## Washc1 – WASH complex subunit 1 in Mus musculus

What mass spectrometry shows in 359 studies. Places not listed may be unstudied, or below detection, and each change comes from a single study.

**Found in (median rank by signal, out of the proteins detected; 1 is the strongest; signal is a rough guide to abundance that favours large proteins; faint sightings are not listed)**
pluripotent stem cells: #1200 of 7000 (1 study)
mast cells: #1500 of 6600 (1 study)
cultured microglia: #1800 of 7000 (1 study)
hepatoma cells: #2100 of 8600 (1 study)
macrophages: #1700 of 5500 (2 studies)
peritoneal macrophages: #1900 of 6800 (1 study)
B16 cells: #1800 of 5600 (1 study)
skin fibroblasts: #1800 of 5400 (1 study)
microglia: #1900 of 6100 (8 studies, middle half 1700 to 2200)
pancreatic cancer cells: #2000 of 7100 (1 study)
B16-F10 cells: #2100 of 7400 (1 study)
peritoneal exudate cells: #1700 of 4700 (1 study)
bone marrow-derived macrophages: #2000 of 6100 (9 studies, middle half 1900 to 2100)
Neuro-2a cells: #2200 of 6900 (3 studies, 2200 to 2400)
podocytes: #2400 of 7400 (1 study)
femur: #2200 of 6200 (1 study)
small cell lung cancer cells: #2100 of 5700 (1 study)
BMA3.1A7 cells: #2100 of 5500 (1 study)
C2C12 cells: #2200 of 6100 (2 studies, 1500 to 3000)
cardiac outflow tract: #2300 of 6200 (1 study)
LLC cells: #2200 of 5500 (1 study)
cancer-associated fibroblasts: #2200 of 5500 (1 study)
tenocytes: #2300 of 6200 (1 study)
olfactory bulb: #1600 of 2800 (1 study)
mini-oocytes: #2300 of 6000 (1 study)
Hoxb8-derived macrophages: #2200 of 5100 (2 studies, 2100 to 2200)
renal proximal tubule cells: #1400 of 2000 (1 study)
cortical neurons: #2400 of 6200 (4 studies, 1600 to 3000)
bone marrow-derived macrophages (Mus musculus with Mycobacterium avium): #1400 of 2100 (1 study)
liver endothelial cells: #2000 of 4100 (1 study)
corpus callosum: #2200 of 5100 (2 studies, 2100 to 2400)
liver sinusoidal endothelial cells: #2500 of 6500 (1 study)
glomerulus: #2500 of 6300 (3 studies, 2300 to 3100)
kidney glomerulus: #3000 of 8800 (1 study)
BV-2 cells: #2500 of 6100 (4 studies, 1600 to 3000)
NIH-3T3 cells: #2300 of 5300 (6 studies, 1600 to 2600)
splenic red pulp macrophages: #2600 of 6400 (1 study)
CLU177 cells: #2100 of 4100 (1 study)
pelvis: #2500 of 6100 (1 study)
forearm bone: #2600 of 6400 (1 study)
dentate gyrus granule cell layer: #2000 of 3700 (1 study)
primary myoblasts: #2500 of 6000 (1 study)
primary hepatocytes: #2300 of 4900 (2 studies, 2000 to 2600)
full-grown oocytes: #2100 of 4200 (1 study)
fibroblasts: #2900 of 7900 (1 study)
hippocampal CA pyramidal cell layer: #2000 of 3800 (1 study)
MH22a cells: #2600 of 6300 (1 study)
Pfa1 cells: #2100 of 4100 (1 study)
hippocampal neurons: #2900 of 7300 (2 studies, 2800 to 3000)
intestine: #3000 of 7800 (2 studies, 2000 to 3900)
MEF cells: #2400 of 5100 (1 study)
pancreas: #3000 of 7400 (2 studies, 2900 to 3000)
astrocytes: #2800 of 6400 (2 studies, 1900 to 3700)
J774A.1 cells: #2700 of 5900 (1 study)
immortalized bone marrow-derived macrophages: #2300 of 4400 (5 studies, 1800 to 2300)
cerebellum: #2700 of 6000 (3 studies, 1900 to 3400)
thalamus: #3300 of 8800 (1 study)
B cells: #2900 of 6800 (2 studies, 2700 to 3100)
preosteoclasts: #2600 of 5600 (1 study)
blastocyst: #2500 of 5200 (2 studies, 2200 to 2900)
Hepa 1-6 cells: #3100 of 7800 (1 study)
visceral adipose tissue: #2800 of 6300 (2 studies, 2000 to 3700)
RAW264.7 cells: #2500 of 5100 (4 studies, 1700 to 2800)
spinal cord: #2600 of 5300 (2 studies, 1900 to 3200)
embryonic fibroblasts: #2900 of 6400 (19 studies, middle half 2600 to 3600)
IMG microglial cells: #3200 of 7700 (2 studies, 2700 to 3700)
AML12 cells: #2800 of 5800 (2 studies, 2500 to 3100)
T cells: #3200 of 7400 (1 study)
glomeruli: #3600 of 9700 (1 study)
alveolar macrophages: #2300 of 4000 (1 study)
activated CD4+ T cells: #2600 of 4800 (1 study)
immortalized macrophages: #2600 of 4900 (1 study)
spinal cord stem cell cultures: #3300 of 7700 (1 study)
CD8+ T cells: #3100 of 6800 (9 studies, middle half 3000 to 3900)
subcutaneous adipose tissue: #3000 of 6200 (2 studies, 2200 to 3800)
embryo head: #3300 of 7400 (1 study)
induced regulatory T cells: #2300 of 3800 (1 study)
activated B cells: #3400 of 7800 (2 studies, 3300 to 3400)
blood basophils: #2300 of 3700 (1 study)
Th2 cells: #3300 of 7200 (2 studies, 2700 to 3800)
spleen: #3500 of 8200 (6 studies, 1400 to 4500)
CGR8 cells: #3000 of 6000 (1 study)
colon epithelial cells: #3200 of 6800 (3 studies, 3100 to 4000)
dentate gyrus: #2700 of 4700 (1 study)
liver: #3000 of 5700 (45 studies, middle half 2700 to 3300)
lung fibroblasts: #3300 of 7100 (1 study)
spleen B cells: #3000 of 5900 (2 studies, 2900 to 3100)
muscle stem cells: #3000 of 5800 (2 studies, 2700 to 3400)
LM3 cells: #3000 of 5800 (1 study)
embryonic stem cells: #2900 of 5200 (21 studies, middle half 2300 to 3400)
naive CD4+ T cells: #2700 of 4500 (1 study)
mIMCD3 cells: #3000 of 5400 (1 study)
cortical neurons (Mus musculus with West Nile virus): #2800 of 4800 (1 study)
mammary xenograft tumor (Homo sapiens with Mus musculus): #3600 of 8100 (1 study)
gonadal white adipocytes: #3500 of 7600 (1 study)
hippocampus: #3000 of 5500 (17 studies, middle half 2700 to 3700)
C2C12 myotubes: #2400 of 3600 (3 studies, 1600 to 2500)
spermatogonia: #3100 of 5900 (2 studies, 2400 to 3900)
nucleus accumbens: #3000 of 5400 (1 study)
pericytes: #2900 of 5000 (1 study)
pancreatic islets: #3500 of 7200 (4 studies, 3100 to 3600)
iKras PDAC cells: #2900 of 5100 (1 study)
thymus: #3700 of 7900 (2 studies, 3500 to 3800)
lung tumor: #3100 of 5500 (1 study)
peritoneal mast cells: #2900 of 4700 (1 study)
ML-1 cells: #3500 of 7000 (1 study)
CD4+ T cells: #3500 of 7100 (6 studies, 2400 to 4400)
E0771 cells: #3300 of 6000 (1 study)
marginal zone B cells: #3000 of 4900 (1 study)
splenic marginal zone B cells: #3000 of 4900 (1 study)
calvarial osteoblasts: #3000 of 4800 (1 study)
neuroblastoma tumor: #3900 of 8200 (2 studies, 3800 to 3900)
hepatocytes: #3500 of 6600 (3 studies, 2400 to 4700)
kidney: #3500 of 6600 (12 studies, middle half 2700 to 3600)
blood myeloid cells: #3300 of 6000 (1 study)
striatum: #3500 of 6700 (4 studies, 3000 to 3800)
late 2-cell embryo: #3100 of 5200 (2 studies, 2800 to 3500)
posterior presomitic mesoderm: #3700 of 7400 (1 study)
ileum: #3400 of 6100 (1 study)
Th17 cells: #3400 of 6000 (1 study)
distal colon: #3400 of 6000 (1 study)
brain: #3600 of 6600 (21 studies, middle half 3300 to 3900)
skeletal muscle: #3800 of 7500 (2 studies, 3200 to 4500)
thoracic aorta: #3900 of 7900 (1 study)
kidney tubules: #3500 of 6100 (2 studies, 3200 to 3700)
dorsal root ganglion: #4000 of 7900 (3 studies, 3200 to 4000)
brain endothelial cells: #3600 of 6400 (2 studies, 3300 to 3800)
retina: #3900 of 7500 (2 studies, 3700 to 4100)
MutuDC cells: #3600 of 6400 (1 study)
epididymal white adipose tissue: #3300 of 5500 (2 studies, 3200 to 3500)
prefrontal cortex: #3600 of 6300 (2 studies, 2900 to 4200)
primary neurons: #4300 of 9200 (1 study)
cerebral cortex: #3800 of 6900 (6 studies, 2300 to 3900)
cortical GFP-negative cells: #3100 of 4700 (1 study)
heart left ventricle: #3200 of 5100 (2 studies, 3100 to 3400)
forebrain: #3900 of 7600 (1 study)
hypothalamus: #3700 of 6700 (4 studies, 1800 to 3900)
retinal progenitor cells: #3200 of 4700 (1 study)
Ba/F3 cells: #3400 of 5300 (2 studies)
ovary: #3900 of 6900 (2 studies, 3800 to 4000)
lung: #3700 of 6500 (12 studies, middle half 2900 to 4100)
bEnd.3 cells: #3400 of 5300 (2 studies, 3300 to 3500)
calvaria: #3200 of 4600 (1 study)
brown adipose tissue: #3900 of 7000 (2 studies, 3800 to 4000)
proximal colon: #3600 of 5900 (1 study)
embryo: #3600 of 5700 (1 study)
anterior presomitic mesoderm: #4100 of 7500 (1 study)
stomach: #4300 of 8000 (2 studies, 4200 to 4400)
somites: #4200 of 7500 (1 study)
cytotoxic T cells: #4000 of 6800 (3 studies, 3600 to 4000)
midbrain: #3400 of 5100 (1 study)
colon: #4400 of 8200 (4 studies, 3300 to 4500)
γδT17 cells: #3800 of 6100 (1 study)
AML cells: #3700 of 5600 (1 study)
sciatic nerve: #4100 of 6700 (4 studies, 2500 to 4700)
spinal cord neural stem cells: #3600 of 5400 (1 study)
hematopoietic progenitor cells: #4000 of 6600 (1 study)
gastruloids: #3700 of 5500 (1 study)
pancreatic epithelial cells: #3700 of 5400 (1 study)
blood progenitor cells: #4700 of 8300 (1 study)
subcutaneous white adipose tissue: #4100 of 6100 (3 studies, 3100 to 4900)
testis: #4600 of 7800 (4 studies, 700 to 6400)
MIN6 cells: #4900 of 8300 (1 study)
spinal cord macrophages: #5000 of 8400 (1 study)
heart: #4400 of 6500 (3 studies, 2400 to 4600)
adipose tissue: #4500 of 6500 (1 study)
lymph node T cells: #4700 of 7000 (1 study)
intestinal epithelial cells: #4900 of 7300 (1 study)
spermatocytes: #4800 of 7000 (1 study)
large intestine: #5000 of 7300 (1 study)

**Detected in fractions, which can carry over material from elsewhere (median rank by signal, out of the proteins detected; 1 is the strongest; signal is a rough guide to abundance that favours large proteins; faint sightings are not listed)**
B16-F10 cells, protein aggregates: #320 of 1400 (1 study)
bone marrow-derived macrophages, phagosomes: #580 of 2100 (1 study)
C2C12 cells, cytoplasm: #1400 of 6900 (1 study)
liver, cytoplasm: #1800 of 6600 (1 study)
bone marrow, cytoplasm: #2100 of 7300 (1 study)

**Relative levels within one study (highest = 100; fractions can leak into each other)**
fractions of neural stem cells: cytosol 100, whole 82, nucleus 39

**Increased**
Compound 27 Elovl1 inhibitor (7 days) vs vehicle — membrane fraction of bone marrow cells from INR leukemic mice co-cultured with bone marrow endothelial cells — 2.3x (n=3)
8 weeks high-fat diet vs 8 weeks regular chow — epididymal visceral white adipose tissue of mice — 5x (n=5)
4 weeks high-fat diet then 4 weeks chow vs 8 weeks regular chow — epididymal visceral white adipose tissue of mice — 2.8x (n=5)
chronic hypoxia vs standard chow diet (normoxia) — right ventricle of adult mice — 1.8x (n=4)
zygotene vs leptotene spermatocytes — sorted male germ cells from mouse testis — 1.7x (n=3)
4 weeks vs 1 week of age — spleen of C57BL/6J mice — 1.5x (n=10)

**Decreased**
anti-IgM + IL-4 (40 h) vs naive — B cells purified from lymph nodes of adult C57BL/6 mice — 1.7x (n=3)
CD3/CD28 stimulation for 48 h vs not stimulated, Foxk1 knockout — CD8+ T cells from wild-type mice — 1.5x (n=4)
NMDA-induced chemical LTD vs untreated — primary cortical neurons cultured from E16.5 C57BL/6 mouse embryos — 1.3x (n=4)
CYLD-deficient vs wild-type, day 3 of reprogramming — mouse embryonic fibroblasts and early iPSC colonies during reprogramming with Yamanaka factors — 1.6x (n=3)
CYLD-deficient vs wild-type, day 4 of reprogramming — mouse embryonic fibroblasts and early iPSC colonies during reprogramming with Yamanaka factors — 1.8x (n=3)
day 3 vs day 0 of reprogramming, wild-type — mouse embryonic fibroblasts and early iPSC colonies during reprogramming with Yamanaka factors — 1.7x (n=3)
day 3 vs day 0 of reprogramming, CYLD-deficient — mouse embryonic fibroblasts and early iPSC colonies during reprogramming with Yamanaka factors — 1.7x (n=3)
120 h vs 0 h — mouse embryonic stem cell-derived gastruloids — quantified only in 0 h (n=3)
high-fat diet-induced obesity vs chow-fed control — inguinal white adipose tissue of adult male C57BL/6J mice — 2.6x (n=5)
Mov10l1 conditional knockout vs littermate control — testes of adult mice — 2.7x (n=5)

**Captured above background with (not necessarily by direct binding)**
Advillin-Cre TurboID vs Cre-negative control, both given biotin water — streptavidin pull-downs from L3-L5 dorsal root ganglia of adult mice fed biotin water — quantified only in TurboID neurons (n=8)
Anxa1-Cre APEX2 pull-down vs Cre-negative control, Lrrk2 G2019S vehicle — streptavidin pull-downs of APEX2-biotinylated proteins from the substantia nigra pars compacta of adult mice with Anxa1-Cre-targeted dopamine neurons — quantified only in G2019S vehicle (n=3)

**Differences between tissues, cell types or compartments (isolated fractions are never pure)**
kidney vs liver, ZT4 — Mus musculus nuclear extract — 1.6x higher (n=3)
kidney vs liver, ZT7 — Mus musculus nuclear extract — 1.8x higher (n=3)
nucleus vs whole cell input — mouse neural stem cells — 2.1x lower (n=4)
nucleus vs cytosol — mouse neural stem cells — 2.6x lower (n=4)
sorted mast cells vs total peritoneal exudate cells — Mus musculus — 3.1x lower (n=6)

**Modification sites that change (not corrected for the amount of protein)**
S218 phosphorylation (Q8VDD8): human ULK1 re-expression vs vector control, both starved in HBSS — ULK1/ULK2 double knockout mouse embryonic fibroblasts — 11x higher (n=5)